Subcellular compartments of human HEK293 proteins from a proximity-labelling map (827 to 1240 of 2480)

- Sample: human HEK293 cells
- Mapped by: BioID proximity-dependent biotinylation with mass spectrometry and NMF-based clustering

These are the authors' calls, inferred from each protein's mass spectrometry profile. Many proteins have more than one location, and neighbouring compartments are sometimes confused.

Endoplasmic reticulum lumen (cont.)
Symbol	Description	Note
SELENOF	Selenoprotein F	
SELENOT	Thioredoxin reductase-like selenoprotein T	
SERPINH1	Serpin H1	
SIL1	Nucleotide exchange factor SIL1	
SLC35A3	UDP-N-acetylglucosamine transporter	annotated in UniProt as Golgi
SLC35B4	Nucleotide sugar transporter SLC35B4	
SLC35E3	Solute carrier family 35 member E3	
SLC39A7	Zinc transporter SLC39A7	
SLIT2	Slit homolog 2 protein	annotated in UniProt as secreted
SPCS3	Signal peptidase complex subunit 3	
SUMF2	Inactive C-alpha-formylglycine-generating enzyme 2	
TCTN3	Tectonic-3	
TMED10	Transmembrane emp24 domain-containing protein 10	
TMED2	Transmembrane emp24 domain-containing protein 2	
TMED4	Transmembrane emp24 domain-containing protein 4	
TMED9	Transmembrane emp24 domain-containing protein 9	
TMEM161B	Transmembrane protein 161B	annotated in UniProt as cell membrane
TMTC3	Protein O-mannosyl-transferase TMTC3	
TMX3	Protein disulfide-isomerase TMX3	
TOR1A	Torsin-1A	
TTC13	Tetratricopeptide repeat protein 13	
TTC17	Tetratricopeptide repeat protein 17	annotated in UniProt as cytoplasm and cell membrane
TXNDC15	Thioredoxin domain-containing protein 15	annotated in UniProt as cell projection and cilium membrane
TXNDC16	Thioredoxin domain-containing protein 16	
TXNDC5	Thioredoxin domain-containing protein 5	
UBE2N	Ubiquitin-conjugating enzyme E2 N	annotated in UniProt as nucleus and cytoplasm
UBL4A	Ubiquitin-like protein 4A	annotated in UniProt as cytoplasm and cytosol
UGGT1	UDP-glucose:glycoprotein glucosyltransferase 1	
UGGT2	UDP-glucose:glycoprotein glucosyltransferase 2	
VLDLR	Very low-density lipoprotein receptor	annotated in UniProt as cell membrane and membrane
XXYLT1	Xyloside xylosyltransferase 1	

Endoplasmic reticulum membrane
Gene name	Protein name	Note
ABCC4	ATP-binding cassette sub-family C member 4	annotated in UniProt as basolateral cell membrane and apical cell membrane
ADAM17	Disintegrin and metalloproteinase domain-containing protein 17	annotated in UniProt as cell membrane
ADIPOR2	Adiponectin receptor protein 2	annotated in UniProt as cell membrane
AGPAT3	1-acyl-sn-glycerol-3-phosphate acyltransferase gamma	
ALG3	Dol-P-Man:Man(5)GlcNAc(2)-PP-Dol alpha-1,3-mannosyltransferase	
ALG9	Alpha-1,2-mannosyltransferase ALG9	
ANO10	Anoctamin-10	annotated in UniProt as cell membrane
ANO6	Anoctamin-6	annotated in UniProt as cell membrane
ANO8	Anoctamin-8	annotated in UniProt as cell membrane
ARL6IP5	PRA1 family protein 3	
ARV1	Protein ARV1	
ATG9A	Autophagy-related protein 9A	
ATL2	Atlastin-2	
ATP13A1	Endoplasmic reticulum transmembrane helix translocase	
ATP2A2	Sarcoplasmic/endoplasmic reticulum calcium ATPase 2	
ATP6V1F	V-type proton ATPase subunit F	annotated in UniProt as cytoplasmic vesicle and secretory vesicle
BNIP1	Vesicle transport protein SEC20	
BTN3A2	Butyrophilin subfamily 3 member A2	annotated in UniProt as cell membrane
CERS1	Ceramide synthase 1	
CERS4	Ceramide synthase 4	
CERS5	Ceramide synthase 5	
CERS6	Ceramide synthase 6	
CHP1	Calcineurin B homologous protein 1	
CHPT1	Cholinephosphotransferase 1	annotated in UniProt as Golgi
CLGN	Calmegin	
CLN8	Protein CLN8	
CSE1L	Exportin-2	annotated in UniProt as cytoplasm and nucleus
CUL2	Cullin-2	annotated in UniProt as nucleus
DGKE	Diacylglycerol kinase epsilon	
DNAJB14	DnaJ homolog subfamily B member 14	
DNAJC25	DnaJ homolog subfamily C member 25	
DPY19L1	Protein C-mannosyl-transferase DPY19L1	
DPY19L3	Protein C-mannosyl-transferase DPY19L3	
EBP	3-beta-hydroxysteroid-Delta(8),Delta(7)-isomerase	
EBPL	Emopamil-binding protein-like	
EI24	Etoposide-induced protein 2.4 homolog	
ELOVL1	Very long chain fatty acid elongase 1	
ELOVL4	Very long chain fatty acid elongase 4	
EMC7	Endoplasmic reticulum membrane protein complex subunit 7	
ERGIC1	Endoplasmic reticulum-Golgi intermediate compartment protein 1	
ERN1	Serine/threonine-protein kinase/endoribonuclease IRE1	
FADS2	Acyl-CoA 6-desaturase	
FAM241A	Uncharacterized protein FAM241A	
FITM2	Acyl-coenzyme A diphosphatase FITM2	
FRAS1	Extracellular matrix organizing protein FRAS1	annotated in UniProt as cell membrane
GGCX	Vitamin K-dependent gamma-carboxylase	
GOLPH3	Golgi phosphoprotein 3	annotated in UniProt as Golgi and mitochondrion
GOSR2	Golgi SNAP receptor complex member 2	
GPR180	Integral membrane protein GPR180	
GPR89A	Golgi pH regulator A	annotated in UniProt as Golgi
HACD2	Very-long-chain (3R)-3-hydroxyacyl-CoA dehydratase 2	
HERPUD1	Homocysteine-responsive endoplasmic reticulum-resident ubiquitin-like domain member 1 protein	
HM13	Signal peptide peptidase	
HMGCR	3-hydroxy-3-methylglutaryl-coenzyme A reductase	
HMOX2	Heme oxygenase 2	
HSD17B11	Estradiol 17-beta-dehydrogenase 11	
HSD17B12	Very-long-chain 3-oxoacyl-CoA reductase	
ICMT	Protein-S-isoprenylcysteine O-methyltransferase	
ILVBL	2-hydroxyacyl-CoA lyase 2	
ITPRIP	Inositol 1,4,5-trisphosphate receptor-interacting protein	annotated in UniProt as cell membrane and nucleus
JAGN1	Protein jagunal homolog 1	
KRTCAP2	Dolichyl-diphosphooligosaccharide--protein glycosyltransferase subunit KCP2	
LCLAT1	Lysocardiolipin acyltransferase 1	
LMAN1	Protein ERGIC-53	
LMBR1	Limb region 1 protein homolog	
LMF2	Lipase maturation factor 2	
LPCAT3	Lysophospholipid acyltransferase 5	
LRRC8D	Volume-regulated anion channel subunit LRRC8D	
MARCHF6	E3 ubiquitin-protein ligase MARCHF6	
MFSD10	Major facilitator superfamily domain-containing protein 10	annotated in UniProt as nucleus and cell membrane
ORMDL2	ORM1-like protein 2	
OTULINL	Inactive ubiquitin thioesterase OTULINL	
PEDS1	Plasmanylethanolamine desaturase 1	
PIGB	GPI alpha-1,2-mannosyltransferase 3	
PIGU	GPI-anchor transamidase component PIGU	
PIGW	Glucosaminyl-phosphatidylinositol-acyltransferase PIGW	
POMK	Protein O-mannose kinase	
PRAF2	PRA1 family protein 2	annotated in UniProt as endosome membrane
PTDSS2	Phosphatidylserine synthase 2	
RABAC1	Prenylated Rab acceptor protein 1	annotated in UniProt as cell membrane and cytoplasm
RDH11	Retinol dehydrogenase 11	
REEP1	Receptor expression-enhancing protein 1	
REEP5	Receptor expression-enhancing protein 5	
REEP6	Receptor expression-enhancing protein 6	
RETREG3	Reticulophagy regulator 3	
RFT1	Man(5)GlcNAc(2)-PP-dolichol translocation protein RFT1	
RNF213	E3 ubiquitin-protein ligase RNF213	annotated in UniProt as cytoplasm and cytosol
RTN3	Reticulon-3	
RUSF1	RUS family member 1	
SACM1L	Phosphatidylinositol-3-phosphatase SAC1	
SCD5	Stearoyl-CoA desaturase 5	
SGPL1	Sphingosine-1-phosphate lyase 1	
SGTA	Small glutamine-rich tetratricopeptide repeat-containing protein alpha	annotated in UniProt as cytoplasm and nucleus
SLC27A4	Long-chain fatty acid transport protein 4	
SLC41A3	Solute carrier family 41 member 3	annotated in UniProt as mitochondrion
SPTLC2	Serine palmitoyltransferase 2	
STT3A	Dolichyl-diphosphooligosaccharide--protein glycosyltransferase subunit STT3A	
STT3B	Dolichyl-diphosphooligosaccharide--protein glycosyltransferase subunit STT3B	
SYVN1	E3 ubiquitin-protein ligase synoviolin	
TAP1	Antigen peptide transporter 1	
TAP2	Antigen peptide transporter 2	
TAPT1	Transmembrane anterior posterior transformation protein 1 homolog	annotated in UniProt as cytoplasm and cytoskeleton
THEM6	Protein THEM6	annotated in UniProt as secreted
TLCD1	TLC domain-containing protein 1	annotated in UniProt as cell membrane
TLCD2	TLC domain-containing protein 2	annotated in UniProt as cell membrane
TM9SF2	Transmembrane 9 superfamily member 2	annotated in UniProt as endosome membrane and Golgi
TMEM120B	Transmembrane protein 120B	annotated in UniProt as nucleus
TMEM161A	Transmembrane protein 161A	
TMEM230	Transmembrane protein 230	
TMEM245	Transmembrane protein 245	
TMEM35B	Transmembrane protein 35B	
TMEM38B	Trimeric intracellular cation channel type B	
TMEM41B	Transmembrane protein 41B	
TMEM43	Transmembrane protein 43	
TMEM9B	Transmembrane protein 9B	annotated in UniProt as lysosome and early endosome membrane
TMTC2	Protein O-mannosyl-transferase TMTC2	
TMX2	Thioredoxin-related transmembrane protein 2	
TRAM1	Translocating chain-associated membrane protein 1	
TRRAP	Transformation/transcription domain-associated protein	annotated in UniProt as nucleus
TUBGCP2	Gamma-tubulin complex component 2	annotated in UniProt as cytoplasm and cytoskeleton
UBAC2	Ubiquitin-associated domain-containing protein 2	
UGT8	2-hydroxyacylsphingosine 1-beta-galactosyltransferase	
VMA21	Vacuolar ATPase assembly integral membrane protein VMA21	
WFS1	Wolframin	
XPO6	Exportin-6	annotated in UniProt as nucleus and cytoplasm
YIF1A	Protein YIF1A	
YIF1B	Protein YIF1B	

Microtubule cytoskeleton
Symbol	Protein	Note
ACTR10	Actin-related protein 10	
ANKRD28	Serine/threonine-protein phosphatase 6 regulatory ankyrin repeat subunit A	
ANKRD52	Serine/threonine-protein phosphatase 6 regulatory ankyrin repeat subunit C	
BTBD8	BTB/POZ domain-containing protein 8	
CAMSAP1	Calmodulin-regulated spectrin-associated protein 1	
CAMSAP2	Calmodulin-regulated spectrin-associated protein 2	
CAMSAP3	Calmodulin-regulated spectrin-associated protein 3	
CCNB1	G2/mitotic-specific cyclin-B1	
CCSER2	Serine-rich coiled-coil domain-containing protein 2	
CDC27	Cell division cycle protein 27 homolog	
CDK5RAP2	CDK5 regulatory subunit-associated protein 2	
CENPE	Centromere-associated protein E	
CENPF	Centromere protein F	
CEP104	Centrosomal protein of 104 kDa	
CEP170	Centrosomal protein of 170 kDa	
CEP170B	Centrosomal protein of 170 kDa protein B	
CEP41	Centrosomal protein of 41 kDa	
CEP43	Centrosomal protein 43	
CEP44	Centrosomal protein of 44 kDa	
CFAP97	Cilia- and flagella-associated protein 97	
CHMP2B	Charged multivesicular body protein 2b	
CKAP2	Cytoskeleton-associated protein 2	
CKAP2L	Cytoskeleton-associated protein 2-like	
CKAP5	Cytoskeleton-associated protein 5	
CLASP1	CLIP-associating protein 1	
CLASP2	CLIP-associating protein 2	
CLIP1	CAP-Gly domain-containing linker protein 1	
CTTNBP2	Cortactin-binding protein 2	
DCDC2	Doublecortin domain-containing protein 2	
DCLK1	Serine/threonine-protein kinase DCLK1	
DCLK2	Serine/threonine-protein kinase DCLK2	
DCTN1	Dynactin subunit 1	
DCTN4	Dynactin subunit 4	
DLGAP5	Disks large-associated protein 5	
DYNC1I2	Cytoplasmic dynein 1 intermediate chain 2	
EDF1	Endothelial differentiation-related factor 1	
EML4	Echinoderm microtubule-associated protein-like 4	
ESPL1	Separin	
FAM161A	Protein FAM161A	
FBXO5	F-box only protein 5	
FILIP1	Filamin-A-interacting protein 1	
FSD1	Fibronectin type III and SPRY domain-containing protein 1	
GAS2L3	GAS2-like protein 3	
GEN1	Flap endonuclease GEN homolog 1	annotated in UniProt as nucleus
GTSE1	G2 and S phase-expressed protein 1	
HMMR	Hyaluronan mediated motility receptor	
IPO7	Importin-7	
JAKMIP1	Janus kinase and microtubule-interacting protein 1	
KATNA1	Katanin p60 ATPase-containing subunit A1	
KIF14	Kinesin-like protein KIF14	
KIF15	Kinesin-like protein KIF15	
KIF1B	Kinesin-like protein KIF1B	
KIF1C	Kinesin-like protein KIF1C	
KIF24	Kinesin-like protein KIF24	
KIF2A	Kinesin-like protein KIF2A	
KIF2C	Kinesin-like protein KIF2C	
KNSTRN	Small kinetochore-associated protein	
LUZP1	Leucine zipper protein 1	
MAP1A	Microtubule-associated protein 1A	
MAP1S	Microtubule-associated protein 1S	
MAP2	Microtubule-associated protein 2	
MAP4	Microtubule-associated protein 4	
MAP7	Ensconsin	
MAP7D1	MAP7 domain-containing protein 1	
MAP7D2	MAP7 domain-containing protein 2	
MAP7D3	MAP7 domain-containing protein 3	
MAP9	Microtubule-associated protein 9	
MAPRE1	Microtubule-associated protein RP/EB family member 1	
MAPRE2	Microtubule-associated protein RP/EB family member 2	
MAPRE3	Microtubule-associated protein RP/EB family member 3	
MAPT	Microtubule-associated protein tau	
MARF1	Meiosis regulator and mRNA stability factor 1	annotated in UniProt as peroxisome
MAST4	Microtubule-associated serine/threonine-protein kinase 4	
MTCL1	Microtubule cross-linking factor 1	
MTCL2	Microtubule cross-linking factor 2	
MTUS1	Microtubule-associated tumor suppressor 1	
NAV1	Neuron navigator 1	
NAV2	Neuron navigator 2	annotated in UniProt as nucleus
NCKAP5	Nck-associated protein 5	
NDC80	Kinetochore protein NDC80 homolog	annotated in UniProt as nucleus and chromosome
NEK1	Serine/threonine-protein kinase Nek1	
NEK4	Serine/threonine-protein kinase Nek4	
PATL1	Protein PAT1 homolog 1	
PPP1R13L	RelA-associated inhibitor	
PRC1	Protein regulator of cytokinesis 1	
PRR36	Proline-rich protein 36	
PSRC1	Proline/serine-rich coiled-coil protein 1	
SETD7	Histone-lysine N-methyltransferase SETD7	annotated in UniProt as nucleus and chromosome
SH3PXD2B	SH3 and PX domain-containing protein 2B	
SKA1	SKA complex subunit 1	
SKA3	Spindle and kinetochore-associated protein 3	
SLAIN1	SLAIN motif-containing protein 1	
SLAIN2	SLAIN motif-containing protein 2	
SPAG5	Sperm-associated antigen 5	
SPECC1L	Cytospin-A	
SYBU	Syntabulin	
SYNJ2	Synaptojanin-2	
TAOK2	Serine/threonine-protein kinase TAO2	
TDRD7	Tudor domain-containing protein 7	
TMEM79	Transmembrane protein 79	annotated in UniProt as lysosome and Golgi
TRIM26	Tripartite motif-containing protein 26	
TRIM36	E3 ubiquitin-protein ligase TRIM36	
TRIO	Triple functional domain protein	
TROAP	Tastin	
TTBK2	Tau-tubulin kinase 2	
TTF2	Transcription termination factor 2	
TTN	Titin	
TUBB2B	Tubulin beta-2B chain	
TUBB3	Tubulin beta-3 chain	
UFD1	Ubiquitin recognition factor in ER-associated degradation protein 1	
WDR47	WD repeat-containing protein 47	
WDR62	WD repeat-containing protein 62	
ZC2HC1A	Zinc finger C2HC domain-containing protein 1A	

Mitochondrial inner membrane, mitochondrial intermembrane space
Symbol	Protein name	Note
ADCK2	Uncharacterized aarF domain-containing protein kinase 2	
AGK	Acylglycerol kinase, mitochondrial	
AIFM1	Apoptosis-inducing factor 1, mitochondrial	
AK2	Adenylate kinase 2, mitochondrial	
AKAP1	A-kinase anchor protein 1, mitochondrial	
APOO	MICOS complex subunit MIC26	
APOOL	MICOS complex subunit MIC27	
ATAD3A	ATPase family AAA domain-containing protein 3A	
ATAD3B	ATPase family AAA domain-containing protein 3B	
ATP5ME	ATP synthase F(0) complex subunit e, mitochondrial	
BID	BH3-interacting domain death agonist	
CHCHD3	MICOS complex subunit MIC19	
CHCHD4	Mitochondrial intermembrane space import and assembly protein 40	
CHCHD6	MICOS complex subunit MIC25	
CKMT1A	Creatine kinase U-type, mitochondrial	
CLPB	Mitochondrial disaggregase	
CMC4	Cx9C motif-containing protein 4	
COA7	Cytochrome c oxidase assembly factor 7	
COX11	Cytochrome c oxidase assembly protein COX11, mitochondrial	
COX15	Heme A synthase COX15	
COX16	Cytochrome c oxidase assembly protein COX16 homolog, mitochondrial	
COX19	Cytochrome c oxidase assembly protein COX19	
COX4I1	Cytochrome c oxidase subunit 4 isoform 1, mitochondrial	
COX5A	Cytochrome c oxidase subunit 5A, mitochondrial	
COX6B1	Cytochrome c oxidase subunit 6B1	
COX6C	Cytochrome c oxidase subunit 6C	
COX7A2L	Cytochrome c oxidase subunit 7A2-like, mitochondrial	
CPOX	Oxygen-dependent coproporphyrinogen-III oxidase, mitochondrial	
CYC1	Cytochrome c1, heme protein, mitochondrial	
CYCS	Cytochrome c	
DAP3	Small ribosomal subunit protein mS29	
DIABLO	Diablo IAP-binding mitochondrial protein	
DNAJC11	DnaJ homolog subfamily C member 11	
EIF4A2	Eukaryotic initiation factor 4A-II	
ENDOG	Endonuclease G, mitochondrial	
EXOG	Nuclease EXOG, mitochondrial	
FAM136A	Protein FAM136A	
FAM162A	Protein FAM162A	
GFER	FAD-linked sulfhydryl oxidase ALR	
GHITM	Growth hormone-inducible transmembrane protein	
GPD2	Glycerol-3-phosphate dehydrogenase, mitochondrial	
HAX1	HCLS1-associated protein X-1	
HCCS	Holocytochrome c-type synthase	
HIGD2A	HIG1 domain family member 2A, mitochondrial	
IMMP1L	Mitochondrial inner membrane protease subunit 1	
IMMT	MICOS complex subunit MIC60	
KIAA1191	Putative monooxygenase p33MONOX	annotated in UniProt as cytoplasm
KIF4B	Chromosome-associated kinesin KIF4B	annotated in UniProt as nucleus and cytoplasm
LACTB	Serine beta-lactamase-like protein LACTB, mitochondrial	
MAIP1	m-AAA protease-interacting protein 1, mitochondrial	
MCCC2	Methylcrotonoyl-CoA carboxylase beta chain, mitochondrial	
MED10	Mediator of RNA polymerase II transcription subunit 10	annotated in UniProt as nucleus
MICU1	Calcium uptake protein 1, mitochondrial	
MICU2	Calcium uptake protein 2, mitochondrial	
MICU3	Calcium uptake protein 3, mitochondrial	
MIX23	Protein MIX23	
MPC2	Mitochondrial pyruvate carrier 2	
MRPL43	Large ribosomal subunit protein mL43	
MT-CO2	Cytochrome c oxidase subunit 2	
MYCBP2	E3 ubiquitin-protein ligase MYCBP2	annotated in UniProt as nucleus and cell projection
NAA50	N-alpha-acetyltransferase 50	annotated in UniProt as cytoplasm and nucleus
NDUFA13	NADH dehydrogenase [ubiquinone] 1 alpha subcomplex subunit 13	
NDUFA2	NADH dehydrogenase [ubiquinone] 1 alpha subcomplex subunit 2	
NDUFA4	Cytochrome c oxidase subunit NDUFA4	
NDUFA5	NADH dehydrogenase [ubiquinone] 1 alpha subcomplex subunit 5	
NDUFA8	NADH dehydrogenase [ubiquinone] 1 alpha subcomplex subunit 8	
NDUFA9	NADH dehydrogenase [ubiquinone] 1 alpha subcomplex subunit 9, mitochondrial	
NDUFAF3	NADH dehydrogenase [ubiquinone] 1 alpha subcomplex assembly factor 3	
NDUFB10	NADH dehydrogenase [ubiquinone] 1 beta subcomplex subunit 10	
NDUFB11	NADH dehydrogenase [ubiquinone] 1 beta subcomplex subunit 11, mitochondrial	
NDUFB5	NADH dehydrogenase [ubiquinone] 1 beta subcomplex subunit 5, mitochondrial	
NDUFB8	NADH dehydrogenase [ubiquinone] 1 beta subcomplex subunit 8, mitochondrial	
NDUFB9	NADH dehydrogenase [ubiquinone] 1 beta subcomplex subunit 9	
NDUFS4	NADH dehydrogenase [ubiquinone] iron-sulfur protein 4, mitochondrial	
NDUFS8	NADH dehydrogenase [ubiquinone] iron-sulfur protein 8, mitochondrial	
NDUFV1	NADH dehydrogenase [ubiquinone] flavoprotein 1, mitochondrial	
OMA1	Metalloendopeptidase OMA1, mitochondrial	
OPA1	Dynamin-like GTPase OPA1, mitochondrial	
OPA3	Optic atrophy 3 protein	
PARL	Presenilin-associated rhomboid-like protein, mitochondrial	
PGAM5	Serine/threonine-protein phosphatase PGAM5, mitochondrial	
PHB1	Prohibitin 1	
PHB2	Prohibitin-2	
PLGRKT	Plasminogen receptor (KT)	annotated in UniProt as cell membrane
PNKD	Probable thioesterase PNKD	
POTEE	POTE ankyrin domain family member E	
PSMG1	Proteasome assembly chaperone 1	annotated in UniProt as cytoplasm and endoplasmic reticulum
PTAR1	Protein prenyltransferase alpha subunit repeat-containing protein 1	
PTGES2	Prostaglandin E synthase 2	annotated in UniProt as Golgi and cytoplasm
SAMM50	Sorting and assembly machinery component 50 homolog	
SARS2	Serine--tRNA ligase, mitochondrial	
SCO1	Protein SCO1 homolog, mitochondrial	
SCO2	Protein SCO2 homolog, mitochondrial	
SERAC1	Protein SERAC1	
SFXN2	Sideroflexin-2	
SFXN4	Sideroflexin-4	
SLC25A12	Electrogenic aspartate/glutamate antiporter SLC25A12, mitochondrial	
SLC25A13	Electrogenic aspartate/glutamate antiporter SLC25A13, mitochondrial	
SLC25A24	Mitochondrial adenyl nucleotide antiporter SLC25A24	
SLC25A25	Mitochondrial adenyl nucleotide antiporter SLC25A25	
SMIM12	Small integral membrane protein 12	annotated in UniProt as membrane
SMIM20	Small integral membrane protein 20	
STARD7	StAR-related lipid transfer protein 7, mitochondrial	
SUOX	Sulfite oxidase, mitochondrial	
TDRP	Testis development-related protein	annotated in UniProt as nucleus and cytoplasm
TIMM13	Mitochondrial import inner membrane translocase subunit Tim13	
TIMM17B	Mitochondrial import inner membrane translocase subunit Tim17-B	
TIMM23	Mitochondrial import inner membrane translocase subunit Tim23	
TIMM29	Mitochondrial import inner membrane translocase subunit Tim29	
TIMM50	Mitochondrial import inner membrane translocase subunit TIM50	
TIMM8A	Mitochondrial import inner membrane translocase subunit Tim8 A	
TIMM8B	Mitochondrial import inner membrane translocase subunit Tim8 B	
TIMMDC1	Complex I assembly factor TIMMDC1, mitochondrial	
TMEM126A	Transmembrane protein 126A	
TMEM126B	Complex I assembly factor TMEM126B, mitochondrial	
TMEM242	Transmembrane protein 242	
TMEM65	Transmembrane protein 65	
TRIAP1	TP53-regulated inhibitor of apoptosis 1	
TTC19	Tetratricopeptide repeat protein 19, mitochondrial	
UQCC3	Ubiquinol-cytochrome-c reductase complex assembly factor 3	
UQCC6	Ubiquinol-cytochrome c reductase complex assembly factor 6	
YME1L1	ATP-dependent zinc metalloprotease YME1L1	

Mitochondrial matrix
Symbol	Protein	Note
A8K7U3	tRNA N(3)-cytidine methyltransferase	
AASS	Alpha-aminoadipic semialdehyde synthase, mitochondrial	
ABCB10	ATP-binding cassette sub-family B member 10, mitochondrial	
ABHD10	Palmitoyl-protein thioesterase ABHD10, mitochondrial	
ACAD9	Complex I assembly factor ACAD9, mitochondrial	
ACADM	Medium-chain specific acyl-CoA dehydrogenase, mitochondrial	
ACADSB	Short/branched chain specific acyl-CoA dehydrogenase, mitochondrial	
ACADVL	Very long-chain specific acyl-CoA dehydrogenase, mitochondrial	
ACAT1	Acetyl-CoA acetyltransferase, mitochondrial	
ACO2	Aconitate hydratase, mitochondrial	
ACOT1	Acyl-coenzyme A thioesterase 1	annotated in UniProt as cytoplasm and cytosol
ACOT2	Acyl-coenzyme A thioesterase 2, mitochondrial	
ACOT9	Acyl-coenzyme A thioesterase 9, mitochondrial	
ACSF3	Malonate--CoA ligase ACSF3, mitochondrial	
ACSS1	Acetyl-coenzyme A synthetase 2-like, mitochondrial	
AFG3L2	Mitochondrial inner membrane m-AAA protease component AFG3L2	
AK3	GTP:AMP phosphotransferase AK3, mitochondrial	
AK4	Adenylate kinase 4, mitochondrial	
ALAS1	5-aminolevulinate synthase, non-specific, mitochondrial	
ALDH18A1	Delta-1-pyrroline-5-carboxylate synthase	
ALDH1B1	Aldehyde dehydrogenase X, mitochondrial	